# BET inhibitor INCB054329 in human cardiac organoids with a corrected DSP gene

Matured human stem cell-derived cardiac organoids, built from cardiomyocytes and stromal cells, carrying a CRISPR-corrected desmoplakin (DSP) gene were treated with INCB054329 or DMSO vehicle. INCB054329 inhibits bromodomain and extra-terminal (BET) proteins such as BRD4, which read acetylated histones and drive transcription of many inducible gene programs. The drug was being tested for its ability to relieve impaired relaxation caused by DSP loss.

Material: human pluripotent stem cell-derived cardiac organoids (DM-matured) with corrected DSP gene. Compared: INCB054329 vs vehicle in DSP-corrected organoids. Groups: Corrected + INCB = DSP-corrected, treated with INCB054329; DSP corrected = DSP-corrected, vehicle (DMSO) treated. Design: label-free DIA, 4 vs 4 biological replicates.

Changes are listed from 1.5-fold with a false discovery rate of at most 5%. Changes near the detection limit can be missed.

Of 3861 proteins compared, 33 were higher and 48 lower in “Corrected + INCB” than in “DSP corrected”.

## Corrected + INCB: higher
Gene,Accession,Protein name,Factor,Replicates agreeing
DCXR,Q7Z4W1,L-xylulose reductase,3.9-fold,4/4
XRN1,Q8IZH2,5'-3' exoribonuclease 1,2.6-fold,4/4
QPCTL,Q9NXS2,Glutaminyl-peptide cyclotransferase-like protein,2.6-fold,4/4
NHERF1,O14745,Na(+)/H(+) exchange regulatory cofactor NHE-RF1,2.3-fold,4/4
DPM3,Q9P2X0,Dolichol-phosphate mannosyltransferase subunit 3,2.2-fold,4/4
MYOZ1,Q9NP98,Myozenin-1,2.2-fold,4/4
PPFIA1/PPFIA3/PPFIA4/…,Q13136,Liprin-alpha-1,2.1-fold,4/4
ANKRD1,Q15327,Ankyrin repeat domain-containing protein 1,2.1-fold,4/4
JPT1,Q9UK76,Jupiter microtubule associated homolog 1,2-fold,4/4
MYH6,P13533,Myosin-6,2-fold,4/4
GUCY1B1,Q02153,Guanylate cyclase soluble subunit beta-1,1.9-fold,4/4
PCOLCE,Q15113,Procollagen C-endopeptidase enhancer 1,1.8-fold,3/3
STXBP1,P61764,Syntaxin-binding protein 1,1.8-fold,4/4
FBXO3,Q9UK99,F-box only protein 3,1.8-fold,4/4
SMYD3,Q9H7B4,Histone-lysine N-methyltransferase SMYD3,1.7-fold,4/4
CDS2,O95674,Phosphatidate cytidylyltransferase 2,1.7-fold,4/4
STX4,Q12846,Syntaxin-4,1.7-fold,4/4
BCLAF1,Q9NYF8,Bcl-2-associated transcription factor 1,1.7-fold,4/4
STAU2,Q9NUL3,Double-stranded RNA-binding protein Staufen homolog 2,1.7-fold,4/4
GCDH,Q92947,"Glutaryl-CoA dehydrogenase, mitochondrial",1.6-fold,4/4
ADHFE1,Q8IWW8,"Hydroxyacid-oxoacid transhydrogenase, mitochondrial",1.6-fold,4/4
MYL4,P12829,Myosin light chain 4,1.6-fold,4/4
TRIM63,Q969Q1,E3 ubiquitin-protein ligase TRIM63,1.6-fold,4/4
THAP4,Q8WY91,Peroxynitrite isomerase THAP4,1.6-fold,4/4
ACADVL,P49748,"Very long-chain specific acyl-CoA dehydrogenase, mitochondrial",1.6-fold,4/4
PPTC7,Q8NI37,Protein phosphatase PTC7 homolog,1.5-fold,4/4
SDCBP,O00560,Syntenin-1,1.5-fold,4/4
USP11,P51784,Ubiquitin carboxyl-terminal hydrolase 11,1.5-fold,4/4
ANKRD17/ANKHD1,O75179,Ankyrin repeat domain-containing protein 17,1.5-fold,4/4
HIF1AN,Q9NWT6,Hypoxia-inducible factor 1-alpha inhibitor,1.5-fold,4/4
PDE6D,O43924,"Retinal rod rhodopsin-sensitive cGMP 3',5'-cyclic phosphodiesterase subunit delta",1.5-fold,4/4
GCAT,O75600,"2-amino-3-ketobutyrate coenzyme A ligase, mitochondrial",1.5-fold,4/4

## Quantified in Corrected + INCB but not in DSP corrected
Gene,Accession,Description,Replicates detected
HPCAL1/HPCA,P37235,Hippocalcin-like protein 1,4/4

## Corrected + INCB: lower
Symbol,Protein id,Description,Factor,Replicates agreeing
CASQ2,O14958,Calsequestrin-2,4.1-fold,4/4
MB,P02144,Myoglobin,3.3-fold,4/4
S100A4,P26447,Protein S100-A4,3.2-fold,4/4
NDEL1,Q9GZM8,Nuclear distribution protein nudE-like 1,3-fold,4/4
FAM114A1,Q8IWE2,Protein NOXP20,3-fold,3/3
CKM,P06732,Creatine kinase M-type,2.5-fold,4/4
S100A16,Q96FQ6,Protein S100-A16,2.4-fold,4/4
MID1,O15344,E3 ubiquitin-protein ligase Midline-1,2.4-fold,4/4
UROD,P06132,Uroporphyrinogen decarboxylase,2.3-fold,4/4
RAB27A,P51159,Ras-related protein Rab-27A,2.3-fold,4/4
POSTN,Q15063,Periostin,2.2-fold,4/4
CAB39L,Q9H9S4,Calcium-binding protein 39-like,2.2-fold,4/4
MALSU1,Q96EH3,Mitochondrial assembly of ribosomal large subunit protein 1,2.2-fold,3/3
NDRG4,Q9ULP0,Protein NDRG4,2.1-fold,4/4
ANXA1,P04083,Annexin A1,2-fold,4/4
IGFBP5,P24593,Insulin-like growth factor-binding protein 5,2-fold,2/2
AKR1C3/AKR1C1/AKR1C2,P42330,Aldo-keto reductase family 1 member C3,2-fold,4/4
ME3,Q16798,"NADP-dependent malic enzyme, mitochondrial",1.9-fold,4/4
EXOSC9,Q06265,Exosome complex component RRP45,1.9-fold,3/3
CKMT2,P17540,"Creatine kinase S-type, mitochondrial",1.9-fold,4/4
FBLIM1,Q8WUP2,Filamin-binding LIM protein 1,1.9-fold,4/4
GSTM5/GSTM1,P46439,Glutathione S-transferase Mu 5,1.9-fold,4/4
S100A13,Q99584,Protein S100-A13,1.8-fold,4/4
ARRB1,P49407,Beta-arrestin-1,1.8-fold,4/4
CRIP1,P50238,Cysteine-rich protein 1,1.8-fold,4/4
TXLNB,Q8N3L3,Beta-taxilin,1.8-fold,4/4
CC2D1A,Q6P1N0,Coiled-coil and C2 domain-containing protein 1A,1.8-fold,4/4
RNASEH2C,Q8TDP1,Ribonuclease H2 subunit C,1.8-fold,4/4
UFC1,Q9Y3C8,Ubiquitin-fold modifier-conjugating enzyme 1,1.8-fold,4/4
S100A11,P31949,Protein S100-A11,1.8-fold,4/4
APOBEC2,Q9Y235,C->U-editing enzyme APOBEC-2,1.7-fold,4/4
ANK2,Q01484,Ankyrin-2,1.7-fold,4/4
PLBD1,Q6P4A8,Phospholipase B-like 1,1.7-fold,4/4
GPX7,Q96SL4,Glutathione peroxidase 7,1.7-fold,4/4
CNN2,Q99439,Calponin-2,1.7-fold,4/4
DCPS,Q96C86,m7GpppX diphosphatase,1.7-fold,4/4
MYOM2,P54296,Myomesin-2,1.6-fold,4/4
ANP32E,Q9BTT0,Acidic leucine-rich nuclear phosphoprotein 32 family member E,1.6-fold,4/4
ARSB,P15848,Arylsulfatase B,1.6-fold,4/4
UCHL1,P09936,Ubiquitin carboxyl-terminal hydrolase isozyme L1,1.6-fold,4/4
MCM6,Q14566,DNA replication licensing factor MCM6,1.6-fold,4/4
TGM2,P21980,Protein-glutamine gamma-glutamyltransferase 2,1.5-fold,4/4
ARHGAP1,Q07960,Rho GTPase-activating protein 1,1.5-fold,4/4
DNPH1,O43598,5-hydroxymethyl-dUMP N-hydrolase,1.5-fold,4/4
PPIH,O43447,Peptidyl-prolyl cis-trans isomerase H,1.5-fold,4/4
SELENBP1,Q13228,Methanethiol oxidase,1.5-fold,4/4
QPRT,Q15274,Nicotinate-nucleotide pyrophosphorylase [carboxylating],1.5-fold,4/4
ANXA3,P12429,Annexin A3,1.5-fold,4/4

Alpha-myosin heavy chain (MYH6) and the stress-responsive sarcomeric proteins ANKRD1 and TRIM63 rise. Calsequestrin-2, myoglobin and both creatine kinases (CKM, CKMT2) fall, suggesting a shift in calcium-handling and energy-buffering proteins. Several proteins typical of fibroblasts, including periostin, S100A4 and annexin A1, are also lower, which may reflect effects on stromal cells as well as cardiomyocytes.